Title: Lipids of human superior frontal white matter from neurologically normal donors (positive-ion LC-MS)

Postmortem superior frontal white matter from age-matched, neurologically normal donors was extracted with MTBE/methanol. Lipids were profiled by reversed-phase LC-MS/MS in positive ion mode against class-specific internal standards. White matter consists largely of myelinated axons, and myelin is rich in galactosylceramide, sulfatide and sphingomyelin.

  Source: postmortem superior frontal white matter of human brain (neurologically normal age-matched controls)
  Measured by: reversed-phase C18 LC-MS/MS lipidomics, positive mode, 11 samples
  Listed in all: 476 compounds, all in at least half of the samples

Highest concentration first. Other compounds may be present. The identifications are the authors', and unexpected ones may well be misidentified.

Hex2Cer 18:1;O2/18:0; SM 18:2;O2/24:0; SM 18:1;O2/24:1; HexCer 18:1;O2/24:1; PE P-18:1_18:1; PC 34:1; SM 18:1;O2/18:0; HexCer 18:1;O2/24:2.
HexCer 18:2;O2/24:0;O; PE P-16:0_18:1; HexCer 18:1;O2/24:0;O; HexCer 18:1;O2/20:0;O; PC 36:1; PE P-18:1_22:4; PE P-18:0_22:5; PE P-18:0_18:1.
PE P-16:0_20:1; HexCer 18:1;O2/24:0; PE P-16:0_22:4; HexCer 18:0;O2/23:0;O; SHexCer 18:1;O2/24:1; HexCer 18:1;O2/25:1; Hex2Cer 20:1;O2/18:0; HexCer 18:1;O2/23:0;O.
PE P-18:1_20:1; HexCer 18:1;O2/26:3; Hex2Cer 18:1;O2/24:1; PE P-18:1_22:3; HexCer 18:1;O2/26:1; HexCer 18:1;O2/18:0; SM 18:1;O2/24:0; PE P-18:1_20:4.
HexCer 43:4;O3; SM 43:2;O2; PE P-18:0_22:4; PC 18:1_18:1; HexCer 18:1;O2/26:2; HexCer 19:2;O2/25:0;O; HexCer 18:1;O2/22:0;O; HexCer 18:1;O2/25:2.
SM 44:2;O2; HexCer 18:2;O2/25:0;O; HexCer 18:0;O2/26:6; PC O-34:1; PC 16:0_16:0; PE P-18:0_20:4; HexCer 18:1;O2/25:0;O; SHexCer 18:1;O2/24:0;O.
HexCer 18:1;O2/23:0; PE P-18:1_20:5; HexCer 18:1;O2/25:0; SHexCer 18:1;O2/25:1; HexCer 18:0;O3/24:1; PE P-18:1_22:6; PE P-18:0_22:6; PE 18:0p_20:1.
Hex2Cer 18:1;O2/25:1; SHexCer 18:2;O2/24:0;O; HexCer 18:0;O2/22:0;O; SM 38:1;O2; SHexCer 18:1;O2/24:0; HexCer 18:0;O2/24:0;O; SHexCer 18:1;O2/26:1; HexCer 18:2;O2/24:1.
Hex2Cer 18:1;O2/24:0; SM 20:1;O2/14:0; SM 18:1;O2/22:0; SM 18:1;O2/23:0; Hex2Cer 18:1;O2/26:1; HexCer 18:1;O2/22:0; PE P-18:1_20:2; HexCer 18:0;O2/24:1.
PE P-20:1_22:4; PC 32:1; HexCer 18:1;O2/24:3; PC O-16:2_18:0; SM 18:1;O2/23:1; HexCer 18:2;O2/22:0;O; HexCer 18:1;O2/24:4; PE P-18:1_22:1.
SM 18:1;O2/24:2; SM 18:0;O3/20:2; SHexCer 18:1;O2/23:0;O; DG 18:0_20:4; PC 34:2; HexCer 46:4;O3; PE P-18:1_17:0; PE P-16:0_20:4.
SM 40:2;O2; HexCer 18:2;O2/18:2; HexCer 46:4;O2; PC 34:0; HexCer 18:2;O2/18:0; SHexCer 18:2;O2/24:1; PC 17:0_18:1; SHexCer 18:1;O2/24:2.
HexCer 18:2;O2/24:2; HexCer 18:1;O2/18:0;O; HexCer 18:1;O2/23:1; PC O-36:3; SM 18:2;O2/18:0; HexCer 18:1;O2/18:1; PC O-18:1_18:1; PE P-18:1_18:2.
SM 36:0;O2; PE P-20:0_22:4; PE P-18:1_16:1; SHexCer 18:1;O2/25:0; PC O-40:3; Hex2Cer 18:1;O2/25:0; SHexCer 44:2;O2;O; PC 38:4.
HexCer 18:1;O2/26:0;O; PC 18:0_20:2; TG 16:0_17:0_18:1; PE P-20:3_22:4; HexCer 18:2;O2/23:0;O; HexCer 18:2;O2/23:1; Hex2Cer 18:1;O2/23:0; SHexCer 18:1;O2/23:0.
PC 17:1_16:0; HexCer 18:1;O2/20:0; SHexCer 18:1;O2/25:0;O; SHexCer 19:2;O2/24:0;O; HexCer 18:2;O2/25:1; HexCer 18:2;O2/22:0; HexCer 18:1;O2/26:0; SHexCer 18:0;O2/24:1.
HexCer 18:2;O2/24:6; SM 18:1;O2/20:3; SM 35:1;O2; PC 36:4; PE P-18:1_22:5; Hex2Cer 18:0;O2/24:1; PE P-18:1_17:1; PC 30:0.
HexCer 18:0;O2/24:0; DG 18:0_18:1; SHexCer 18:0;O2/25:1; HexCer 18:1;O2/22:1; CE 20:4; SM 20:1;O2/24:3; DG 16:0_18:1; CE 0:0.
PC 33:2; SHexCer 18:1;O2/18:0; DG 16:0_18:2; SHexCer 18:1;O2/22:0;O; PC O-16:0_20:1; HexCer 18:1;O2/20:1; PC 22:5_13:0; SM 18:2;O2/18:2.
PC 36:3; HexCer 18:0;O2/25:0;O; SM 44:3;O2; Hex2Cer 18:1;O2/22:0; HexCer 44:2;O3; PE P-16:0_16:1; HexCer 18:0;O2/25:1; SHexCer 18:1;O2/22:0.
DG 18:0_20:3; Hex2Cer 18:1;O2/23:1; SM 42:0;O2; LPC 16:0; HexCer 18:2;O2/22:1; PC 38:5; SM 37:1;O2; HexCer 18:0;O2/23:0.
DG 16:0_18:0; HexCer 43:2;O3; PC 15:0_18:1; DG 18:1_20:4; SHexCer 18:1;O2/26:2; PC 44:2; CE 18:2; LPC 18:1.
HexCer 16:1;O2/23:0;O; SHexCer 36:0;O2; SHexCer 18:1;O2/25:2; Hex2Cer 18:1;O2/16:0; HexCer 16:1;O2/23:1; PC O-16:0_16:0; SHexCer 18:1;O2/26:0; SHexCer 18:1;O2/23:1.
PC 15:0_20:4; DG 18:1_18:1; PC 18:0_20:3; SHexCer 18:1;O2/20:0; PC 15:0_16:0; SM 43:1;O2; Hex2Cer 18:1;O2/26:0: detected in 10 of 11; DG 18:0_18:0.
PC 17:1_18:1; PE P-16:0_20:3; PC O-16:1_20:3; SM 38:2;O2; SHexCer 18:1;O2/22:1; PE P-18:0_22:1; HexCer 18:0;O2/18:0; SHexCer 18:2;O2/26:1.
SM 41:0;O2; DG 16:0_20:4; DG 18:0_22:4; PC 18:4_16:0; PC 38:6; HexCer 18:0;O2/26:1; PC 15:0_22:4; SM 43:3;O2.
SHexCer 18:0;O2/24:0; HexCer 18:1;O2/16:0; PE P-18:1_15:0; LPC 18:0; PC O-42:3; PC O-33:1; SM 37:2;O3; SHexCer 18:1;O2/26:0;O.
PC O-44:6; SM 42:1;O3; PC 18:0_22:6; PE P-18:0_24:2; SM 34:0;O2; SHexCer 18:0;O2/24:0;O; HexCer 18:0;O2/22:0; SM 44:1;O2.
PC 17:1_20:1; PC 18:1_20:3; SM 32:4;O2; DG 20:1_18:1; PC 16:0_22:5; PC 16:0_18:3; PC O-38:4; DG 16:0_16:0.
HexCer 18:1;O2/19:0; PC 18:1_13:0; PE P-18:1_23:1; HexCer 18:0;O2/25:0; PC O-16:1_22:5; PC O-40:4; PC 20:1_20:1; SHexCer 18:2;O2/25:1.
HexCer 18:1;O2/21:0; SM 40:0;O2; PC 16:0_20:5; SM 39:1;O2; PC O-18:3_18:1; PC 37:1; PC O-16:1_16:0; PC 18:0_13:0.
LPC 26:1; PC O-14:1_22:4; PC O-35:2; PC 33:0; TG 16:0_18:1_18:2; TG 16:0_16:0_16:0; SHexCer 42:3;O3; SM 20:0;O2/18:0.
TG 18:1_18:1_18:2; SM 18:1;O2/22:3; SHexCer 42:1;O3; PC O-40:6; TG 16:0_16:0_18:0; CE 22:5; LPC 28:1; SHexCer 18:2;O2/23:0;O.
SHexCer 18:0;O2/26:1; PC O-38:3; PC O-16:1_20:4; CE 24:5; SHexCer 18:0;O2/23:0;O: detected in 10 of 11; SM 43:0;O2; PC 27:1_16:1; DG 16:0_22:4.
PC 40:1; PC O-34:0; PC O-38:5; DG 16:0_20:3; PC O-16:0_22:5; TG 16:0_8:0_12:0; PC O-39:1; PC 18:1_14:2.
PC 18:0_18:0; PC 18:2_13:0; PC O-20:4_18:1; PC 40:7; TG 15:0_16:0_16:0; TG 14:0_16:0_16:0; PC O-36:5; PC O-35:1.
SM 18:1;O2/14:0; PC 35:6; TG 10:0_12:0_12:0; DG 18:0_22:6; SM 17:0;O2/20:4; DG 18:0_20:1; PC O-40:1; LPC 26:0.
SM 18:2;O2/20:1; TG 16:0_16:0_18:1; DG 18:1_20:3; PC O-42:2; TG 16:0_16:1_18:1; CE 30:5: detected in 10 of 11; SHexCer 19:2;O2/26:0; PC 15:0_22:5.
PC 46:5; TG 16:0_18:2_18:2; PC O-42:5; Sphingosine; TG 18:1_18:2_18:2; TG 14:0_16:0_18:1; TG 8:0_12:0_12:0; PC 18:0_22:5.
SM 42:0;O3; TG 18:2_18:2_18:2; PC O-38:2; TG 12:0_12:0_14:0; PC O-14:1_20:4; SM 34:2;O2; SHexCer 18:0;O2/25:0; TG 16:0_16:0_17:0.
PC 20:4_20:4; PC 42:4; DG 18:1_22:1; TG 18:1_18:1_18:1; PC O-18:2_18:1; PC 27:1_16:0; TG 18:0_18:0_18:1; DG 17:0_20:4.
TG 15:0_16:0_16:1; DG 19:1_16:0; SHexCer 18:1;O2/18:0;O; TG 16:0_16:0_17:1; PC 20:1_21:1; TG 16:0_18:1_18:1; TG 14:0_15:0_16:0; LPC O-18:1.
TG 14:0_14:0_16:0; PC O-14:1_16:0; PC 25:1_16:0; TG 18:0_17:1_18:0; PC O-37:2; SM 18:2;O2/18:1; TG 16:0_16:1_16:1; LPC 20:4.
TG 14:0_16:0_16:1; CE 16:1; TG 16:1_16:1_17:0; PC 30:1; PC 15:0_20:3; PC 22:0_13:0; SHexCer 43:0;O2;O: detected in 10 of 11; SM 17:0;O2/16:1.
SM 18:1;O2/21:1; SM 37:2;O2; TG 12:0_14:0_14:0; LPC O-16:0; PC 44:5; CE 26:5: detected in 10 of 11; PC 42:10; PC O-42:4.
PC 20:3_22:6; SM 40:0;O3; PC 18:4_17:0; PC 28:0; PC 39:4; TG 12:0_14:0_16:0; TG 16:0_18:0_18:1; PC 18:3_22:6.
TG 18:0_18:1_18:1; PC 16:1_13:0; LPC 20:1; LPC O-18:2; PC 39:1; TG 16:0_18:1_20:4; TG 16:0_16:1_18:2; TG 18:1_18:1_20:4.
TG 16:0_17:1_18:1; PC 20:3_20:3; TG 16:0_18:1_22:6; LPC 22:6; DG 17:1_16:0; LPC 25:0; TG 16:0_16:0_24:1; PC 40:0.
PC 42:7; DG 16:0_22:6; DG 18:0_22:1; TG 16:0_16:0_23:1; SM 44:0;O2; LPC 24:0; PC 17:1_22:4; LPC 18:3.
LPC 24:1; SM 41:0;O3; PC O-34:6; DG 18:1_24:1; SM 34:4;O2; SM 18:2;O2/22:1; PC O-40:8; TG 18:1_18:3_18:3.
TG 18:0_18:1_20:1; TG 20:1_18:1_18:1; TG 18:1_18:1_24:1; CE 24:1; LPC 18:2; TG 18:1_18:1_22:1; TG 14:0_15:0_16:1; TG 17:1_18:1_18:1.
TG 14:0_16:1_16:1; TG 44:1; PC O-31:0; PC O-33:0; TG 16:0_18:1_24:1; LPC O-16:1; PC 25:0_17:0; TG 18:3_18:2_18:3.
PC O-36:0; TG 26:1_16:0_16:0; TG 16:0_18:1_23:1; TG 16:0_18:1_22:4; TG 19:1_18:1_18:1; TG 17:0_18:1_18:1; SM 41:4;O2; SM 36:1;O3.
TG 18:0_18:0_18:0; CAR 18:1; LPC 28:0; CAR 16:0; TG O-42:4; LPC 14:0; TG 12:0_12:0_18:1; TG 25:0_16:0_18:1.
TG 18:3_18:3_18:3; LPC O-18:0; LPC 22:4; LPC 17:1; LPC 20:3; TG 26:0_16:0_16:0; SM 35:4;O2; TG 26:0_16:0_18:1.
TG 25:1_16:0_18:1; TG 26:1_16:0_18:1; SM 37:3;O2; CAR 14:0; TG 25:1_18:1_18:1; TG 26:1_18:1_18:1; CAR 18:0; TG 18:0_20:4_20:4.
TG 15:0_16:0_24:0; Sphingosine 18:2; TG 18:1_18:1_22:4; TG 26:1_16:0_20:4; TG 16:0_16:0_24:0; LPC 20:0; LPC O-16:2; SM 32:0;O2.
TG 8:0_10:0_10:0; SM 32:2;O2; CAR 22:1; CAR 24:1; CAR 22:0; LPC 19:0; LPC 15:0; CAR 20:0.
LPC 22:5; TG 27:1_18:1_18:1; SM 31:1;O2: detected in 10 of 11; TG 26:1_18:0_18:1; TG 8:0_8:0_10:0; CAR 12:0; CAR 14:1; TG 28:1_18:1_18:1: detected in 10 of 11.
CAR 18:2; CAR 15:0; TG 8:0_8:0_8:0: detected in 8 of 11; CAR 13:0.

Hexosylceramides, which in brain are almost entirely galactosylceramide, and sphingomyelins with very long chains such as 24:1 and 24:0 lead the list, together with sulfatides (SHexCer) and ethanolamine plasmalogens. This is the lipid signature of compact myelin. Free cholesterol, a major myelin lipid, is poorly captured by this positive-mode method and its rank does not reflect its true level.